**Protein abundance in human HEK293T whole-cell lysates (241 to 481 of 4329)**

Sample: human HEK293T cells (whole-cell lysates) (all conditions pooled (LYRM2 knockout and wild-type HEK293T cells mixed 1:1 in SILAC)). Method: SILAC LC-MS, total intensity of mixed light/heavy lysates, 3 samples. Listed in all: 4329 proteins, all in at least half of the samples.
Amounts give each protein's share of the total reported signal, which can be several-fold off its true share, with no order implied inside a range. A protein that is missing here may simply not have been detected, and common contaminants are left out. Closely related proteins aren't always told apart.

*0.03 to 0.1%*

| gene | accession | description |
| --- | --- | --- |
| AARS1 | P49588 | Alanine--tRNA ligase, cytoplasmic |
| ABCE1 | P61221 | ATP-binding cassette sub-family E member 1 |
| ACAT1 | P24752 | Acetyl-CoA acetyltransferase, mitochondrial |
| ACAT2 | Q9BWD1 | Acetyl-CoA acetyltransferase, cytosolic |
| ACO2 | Q99798 | Aconitate hydratase, mitochondrial |
| ACTN1 | P12814 | Alpha-actinin-1 |
| ADAR | P55265 | Double-stranded RNA-specific adenosine deaminase |
| AHCYL1 | O43865 | S-adenosylhomocysteine hydrolase-like protein 1 |
| AHSA1 | O95433 | Activator of 90 kDa heat shock protein ATPase homolog 1 |
| AIMP1 | Q12904 | Aminoacyl tRNA synthase complex-interacting multifunctional protein 1 |
| AKR1B1 | P15121 | Aldo-keto reductase family 1 member B1 |
| ALDH18A1 | P54886 | Delta-1-pyrroline-5-carboxylate synthase |
| ANP32A | P39687 | Acidic leucine-rich nuclear phosphoprotein 32 family member A |
| ANP32B | Q92688 | Acidic leucine-rich nuclear phosphoprotein 32 family member B |
| ANXA6 | P08133 | Annexin A6 |
| APEX1 | P27695 | DNA repair nuclease/redox regulator APEX1 |
| API5 | Q9BZZ5 | Apoptosis inhibitor 5 |
| APRT | P07741 | Adenine phosphoribosyltransferase |
| ARHGDIA | P52565 | Rho GDP-dissociation inhibitor 1 |
| ATP1B3 | P54709 | Sodium/potassium-transporting ATPase subunit beta-3 |
| BANF1 | O75531 | Barrier-to-autointegration factor |
| BOLA2 | Q9H3K6 | BolA-like protein 2 |
| BSG | P35613 | Basigin |
| BTF3 | P20290 | Transcription factor BTF3 |
| CACYBP | Q9HB71 | Calcyclin-binding protein |
| CALU | O43852 | Calumenin |
| CAPZA1 | P52907 | F-actin-capping protein subunit alpha-1 |
| CAPZB | P47756 | F-actin-capping protein subunit beta |
| CBR1 | P16152 | Carbonyl reductase [NADPH] 1 |
| CBS | P35520 | Cystathionine beta-synthase |
| CDK1 | P06493 | Cyclin-dependent kinase 1 |
| CHD4 | Q14839 | Chromodomain-helicase-DNA-binding protein 4 |
| CHORDC1 | Q9UHD1 | Cysteine and histidine-rich domain-containing protein 1 |
| CKAP5 | Q14008 | Cytoskeleton-associated protein 5 |
| CLIC1 | O00299 | Chloride intracellular channel protein 1 |
| COPA | P53621 | Coatomer subunit alpha |
| COPB1 | P53618 | Coatomer subunit beta |
| COX5A | P20674 | Cytochrome c oxidase subunit 5A, mitochondrial |
| CSDE1 | O75534 | Cold shock domain-containing protein E1 |
| CSNK2A1/CSNK2A3 | P68400 | Casein kinase II subunit alpha |
| CSTB | P04080 | Cystatin-B |
| CTPS1 | P17812 | CTP synthase 1 |
| CYB5R3 | P00387 | NADH-cytochrome b5 reductase 3 |
| CYCS | P99999 | Cytochrome c |
| DBI | P07108 | Acyl-CoA-binding protein |
| DBN1 | Q16643 | Drebrin |
| DCTN1 | Q14203 | Dynactin subunit 1 |
| DCTN2 | Q13561 | Dynactin subunit 2 |
| DDB1 | Q16531 | DNA damage-binding protein 1 |
| DDOST | P39656 | Dolichyl-diphosphooligosaccharide--protein glycosyltransferase 48 kDa subunit |
| DDT/DDTL | P30046 | D-dopachrome decarboxylase |
| DDX1 | Q92499 | ATP-dependent RNA helicase DDX1 |
| DHX15 | O43143 | ATP-dependent RNA helicase DHX15 |
| DHX30 | Q7L2E3 | ATP-dependent RNA helicase DHX30 |
| DNAJA1 | P31689 | DnaJ homolog subfamily A member 1 |
| DNAJC8 | O75937 | DnaJ homolog subfamily C member 8 |
| DUT | P33316 | Deoxyuridine 5'-triphosphate nucleotidohydrolase, mitochondrial |
| ECI2 | O75521 | Enoyl-CoA delta isomerase 2 |
| EIF2S3/EIF2S3B | P41091 | Eukaryotic translation initiation factor 2 subunit 3 |
| EIF3B | P55884 | Eukaryotic translation initiation factor 3 subunit B |
| EIF3C/EIF3CL | Q99613 | Eukaryotic translation initiation factor 3 subunit C |
| EIF3D | O15371 | Eukaryotic translation initiation factor 3 subunit D |
| EIF3I | Q13347 | Eukaryotic translation initiation factor 3 subunit I |
| EIF3L | Q9Y262 | Eukaryotic translation initiation factor 3 subunit L |
| EIF4A3 | P38919 | Eukaryotic initiation factor 4A-III |
| ELAVL1 | Q15717 | ELAV-like protein 1 |
| EPB41L2 | O43491 | Band 4.1-like protein 2 |
| ERP44 | Q9BS26 | Endoplasmic reticulum resident protein 44 |
| ESD | P10768 | S-formylglutathione hydrolase |
| EWSR1 | Q01844 | RNA-binding protein EWS |
| FBL | P22087 | rRNA 2'-O-methyltransferase fibrillarin |
| FKBP1A | P62942 | Peptidyl-prolyl cis-trans isomerase FKBP1A |
| FUBP1 | Q96AE4 | Far upstream element-binding protein 1 |
| FUS | P35637 | RNA-binding protein FUS |
| G6PD | P11413 | Glucose-6-phosphate 1-dehydrogenase |
| GARS1 | P41250 | Glycine--tRNA ligase |
| GCN1 | Q92616 | Stalled ribosome sensor GCN1 |
| GLUD1/GLUD2 | P00367 | Glutamate dehydrogenase 1, mitochondrial |
| GMPS | P49915 | GMP synthase [glutamine-hydrolyzing] |
| H2AZ2/H2AZ1 | Q71UI9 | Histone H2A.V |
| HADHA | P40939 | Trifunctional enzyme subunit alpha, mitochondrial |
| HADHB | P55084 | Trifunctional enzyme subunit beta, mitochondrial |
| HDAC2 | Q92769 | Histone deacetylase 2 |
| HDGF | P51858 | Hepatoma-derived growth factor |
| HDLBP | Q00341 | Vigilin |
| HMGB2 | P26583 | High mobility group protein B2 |
| HNRNPA0 | Q13151 | Heterogeneous nuclear ribonucleoprotein A0 |
| HNRNPAB | Q99729 | Heterogeneous nuclear ribonucleoprotein A/B |
| HNRNPF | P52597 | Heterogeneous nuclear ribonucleoprotein F |
| HNRNPH3 | P31942 | Heterogeneous nuclear ribonucleoprotein H3 |
| HNRNPR | O43390 | Heterogeneous nuclear ribonucleoprotein R |
| HPRT1 | P00492 | Hypoxanthine-guanine phosphoribosyltransferase |
| HSD17B10 | Q99714 | 3-hydroxyacyl-CoA dehydrogenase type-2 |
| HSD17B4 | P51659 | Peroxisomal multifunctional enzyme type 2 |
| HUWE1 | Q7Z6Z7 | E3 ubiquitin-protein ligase HUWE1 |
| HYOU1 | Q9Y4L1 | Hypoxia up-regulated protein 1 |
| IMMT | Q16891 | MICOS complex subunit MIC60 |
| IPO4 | Q8TEX9 | Importin-4 |
| IPO7 | O95373 | Importin-7 |
| IQGAP1 | P46940 | Ras GTPase-activating-like protein IQGAP1 |
| IRS4 | O14654 | Insulin receptor substrate 4 |
| KARS1 | Q15046 | Lysine--tRNA ligase |
| KPNA2 | P52292 | Importin subunit alpha-1 |
| KTN1 | Q86UP2 | Kinectin |
| LARS1 | Q9P2J5 | Leucine--tRNA ligase, cytoplasmic |
| LMNA | P02545 | Prelamin-A/C |
| LRRC59 | Q96AG4 | Leucine-rich repeat-containing protein 59 |
| LTA4H | P09960 | Leukotriene A-4 hydrolase |
| LUC7L2 | Q9Y383 | Putative RNA-binding protein Luc7-like 2 |
| MARS1 | P56192 | Methionine--tRNA ligase, cytoplasmic |
| MAT2A | P31153 | S-adenosylmethionine synthase isoform type-2 |
| MCM2 | P49736 | DNA replication licensing factor MCM2 |
| MCM3 | P25205 | DNA replication licensing factor MCM3 |
| MCM5 | P33992 | DNA replication licensing factor MCM5 |
| MCM6 | Q14566 | DNA replication licensing factor MCM6 |
| MCM7 | P33993 | DNA replication licensing factor MCM7 |
| MDH1 | P40925 | Malate dehydrogenase, cytoplasmic |
| MSN | P26038 | Moesin |
| MYBBP1A | Q9BQG0 | Myb-binding protein 1A |
| MYL12A/MYL12B/MYL9 | P19105 | Myosin regulatory light chain 12A |
| MYL6 | P60660 | Myosin light polypeptide 6 |
| NAA15 | Q9BXJ9 | N-alpha-acetyltransferase 15, NatA auxiliary subunit |
| NAMPT | P43490 | Nicotinamide phosphoribosyltransferase |
| NARS1 | O43776 | Asparagine--tRNA ligase, cytoplasmic |
| NASP | P49321 | Nuclear autoantigenic sperm protein |
| NME1 | P15531 | Nucleoside diphosphate kinase A |
| NOP56 | O00567 | Nucleolar protein 56 |
| NPEPPS | P55786 | Puromycin-sensitive aminopeptidase |
| NUMA1 | Q14980 | Nuclear mitotic apparatus protein 1 |
| NUP93 | Q8N1F7 | Nuclear pore complex protein Nup93 |
| NUTF2 | P61970 | Nuclear transport factor 2 |
| OAT | P04181 | Ornithine aminotransferase, mitochondrial |
| OLA1 | Q9NTK5 | Obg-like ATPase 1 |
| PARK7 | Q99497 | Parkinson disease protein 7 |
| PCMT1 | P22061 | Protein-L-isoaspartate(D-aspartate) O-methyltransferase |
| PDCD5 | O14737 | Programmed cell death protein 5 |
| PDCD6IP | Q8WUM4 | Programmed cell death 6-interacting protein |
| PDHA1 | P08559 | Pyruvate dehydrogenase E1 component subunit alpha, somatic form, mitochondrial |
| PDHB | P11177 | Pyruvate dehydrogenase E1 component subunit beta, mitochondrial |
| PDIA4 | P13667 | Protein disulfide-isomerase A4 |
| PDLIM1 | O00151 | PDZ and LIM domain protein 1 |
| PGM1 | P36871 | Phosphoglucomutase-1 |
| PGRMC1 | O00264 | Membrane-associated progesterone receptor component 1 |
| PPP1CA | P62136 | Serine/threonine-protein phosphatase PP1-alpha catalytic subunit |
| PPP2CA/PPP2CB | P67775 | Serine/threonine-protein phosphatase 2A catalytic subunit alpha isoform |
| PRMT5 | O14744 | Protein arginine N-methyltransferase 5 |
| PRPF19 | Q9UMS4 | Pre-mRNA-processing factor 19 |
| PRPS1 | P60891 | Ribose-phosphate pyrophosphokinase 1 |
| PSMA5 | P28066 | Proteasome subunit alpha type-5 |
| PSMA7 | O14818 | Proteasome subunit alpha type-7 |
| PSMB1 | P20618 | Proteasome subunit beta type-1 |
| PSMC4 | P43686 | 26S proteasome regulatory subunit 6B |
| PSMC6 | P62333 | 26S proteasome regulatory subunit 10B |
| PSMD1 | Q99460 | 26S proteasome non-ATPase regulatory subunit 1 |
| PSMD11 | O00231 | 26S proteasome non-ATPase regulatory subunit 11 |
| PSMD2 | Q13200 | 26S proteasome non-ATPase regulatory subunit 2 |
| QARS1 | P47897 | Glutamine--tRNA ligase |
| RAB7A | P51149 | Ras-related protein Rab-7a |
| RANBP2 | P49792 | E3 SUMO-protein ligase RanBP2 |
| RANGAP1 | P46060 | Ran GTPase-activating protein 1 |
| RARS1 | P54136 | Arginine--tRNA ligase, cytoplasmic |
| RBM14 | Q96PK6 | RNA-binding protein 14 |
| RBM39 | Q14498 | RNA-binding protein 39 |
| RCC2 | Q9P258 | Protein RCC2 |
| RCN1 | Q15293 | Reticulocalbin-1 |
| RHOA | P61586 | Transforming protein RhoA |
| RMC1 | Q96DM3 | Regulator of MON1-CCZ1 complex |
| RNPEP | Q9H4A4 | Aminopeptidase B |
| RPL12 | P30050 | Large ribosomal subunit protein uL11 |
| RPL14 | P50914 | Large ribosomal subunit protein eL14 |
| RPL19 | P84098 | Large ribosomal subunit protein eL19 |
| RPL21 | P46778 | Large ribosomal subunit protein eL21 |
| RPL23A | P62750 | Large ribosomal subunit protein uL23 |
| RPL27 | P61353 | Large ribosomal subunit protein eL27 |
| RPL27A | P46776 | Large ribosomal subunit protein uL15 |
| RPL31 | P62899 | Large ribosomal subunit protein eL31 |
| RPL35A | P18077 | Large ribosomal subunit protein eL33 |
| RPL36 | Q9Y3U8 | Large ribosomal subunit protein eL36 |
| RPL8 | P62917 | Large ribosomal subunit protein uL2 |
| RPL9 | P32969 | Large ribosomal subunit protein uL6 |
| RPLP0 | P05388 | Large ribosomal subunit protein uL10 |
| RPN1 | P04843 | Dolichyl-diphosphooligosaccharide--protein glycosyltransferase subunit 1 |
| RPS11 | P62280 | Small ribosomal subunit protein uS17 |
| RPS15A | P62244 | Small ribosomal subunit protein uS8 |
| RPS18 | P62269 | Small ribosomal subunit protein uS13 |
| RPS19 | P39019 | Small ribosomal subunit protein eS19 |
| RPS20 | P60866 | Small ribosomal subunit protein uS10 |
| RPS21 | P63220 | Small ribosomal subunit protein eS21 |
| RPS28 | P62857 | Small ribosomal subunit protein eS28 |
| RPS5 | P46782 | Small ribosomal subunit protein uS7 |
| RPS6 | P62753 | Small ribosomal subunit protein eS6 |
| RPS7 | P62081 | Small ribosomal subunit protein eS7 |
| RTCB | Q9Y3I0 | RNA-splicing ligase RtcB homolog |
| RUVBL1 | Q9Y265 | RuvB-like 1 |
| RUVBL2 | Q9Y230 | RuvB-like 2 |
| SARS1 | P49591 | Serine--tRNA ligase, cytoplasmic |
| SARS2 | Q9NP81 | Serine--tRNA ligase, mitochondrial |
| SEPTIN2 | Q15019 | Septin-2 |
| SERPINH1 | P50454 | Serpin H1 |
| SF3A1 | Q15459 | Splicing factor 3A subunit 1 |
| SF3A3 | Q12874 | Splicing factor 3A subunit 3 |
| SF3B2 | Q13435 | Splicing factor 3B subunit 2 |
| SF3B3 | Q15393 | Splicing factor 3B subunit 3 |
| SLC25A3 | Q00325 | Solute carrier family 25 member 3 |
| SLC3A2 | P08195 | Amino acid transporter heavy chain SLC3A2 |
| SMARCA5 | O60264 | SWI/SNF-related matrix-associated actin-dependent regulator of chromatin subfamily A member 5 |
| SMARCC1 | Q92922 | SWI/SNF complex subunit SMARCC1 |
| SNRNP70 | P08621 | U1 small nuclear ribonucleoprotein 70 kDa |
| SNRPD3 | P62318 | Small nuclear ribonucleoprotein Sm D3 |
| SRSF1 | Q07955 | Serine/arginine-rich splicing factor 1 |
| SRSF3 | P84103 | Serine/arginine-rich splicing factor 3 |
| SRSF5 | Q13243 | Serine/arginine-rich splicing factor 5 |
| SRSF7 | Q16629 | Serine/arginine-rich splicing factor 7 |
| SRSF9 | Q13242 | Serine/arginine-rich splicing factor 9 |
| SSB | P05455 | Lupus La protein |
| SSRP1 | Q08945 | FACT complex subunit SSRP1 |
| STRAP | Q9Y3F4 | Serine-threonine kinase receptor-associated protein |
| SUPT16H | Q9Y5B9 | FACT complex subunit SPT16 |
| TALDO1 | P37837 | Transaldolase |
| TARS1 | P26639 | Threonine--tRNA ligase 1, cytoplasmic |
| TFRC | P02786 | Transferrin receptor protein 1 |
| TNPO1 | Q92973 | Transportin-1 |
| TOP1 | P11387 | DNA topoisomerase 1 |
| TOP2B | Q02880 | DNA topoisomerase 2-beta |
| TPR | P12270 | Nucleoprotein TPR |
| TPT1 | P13693 | Translationally-controlled tumor protein |
| TRAP1 | Q12931 | Heat shock protein 75 kDa, mitochondrial |
| TTLL12 | Q14166 | Tubulin--tyrosine ligase-like protein 12 |
| U2AF1 | Q01081 | Splicing factor U2AF 35 kDa subunit |
| U2AF2 | P26368 | Splicing factor U2AF 65 kDa subunit |
| UBAP2L | Q14157 | Ubiquitin-associated protein 2-like |
| UBE2I | P63279 | SUMO-conjugating enzyme UBC9 |
| UBE2L3/UBE2L5 | P68036 | Ubiquitin-conjugating enzyme E2 L3 |
| UBE2N/UBE2NL | P61088 | Ubiquitin-conjugating enzyme E2 N |
| UBTF | P17480 | Nucleolar transcription factor 1 |
| UPF1 | Q92900 | Regulator of nonsense transcripts 1 |
| UQCRC1 | P31930 | Cytochrome b-c1 complex subunit 1, mitochondrial |
| UQCRC2 | P22695 | Cytochrome b-c1 complex subunit 2, mitochondrial |
| VDAC2 | P45880 | Non-selective voltage-gated ion channel VDAC2 |
| WARS1 | P23381 | Tryptophan--tRNA ligase, cytoplasmic |
| YBX3 | P16989 | Y-box-binding protein 3 |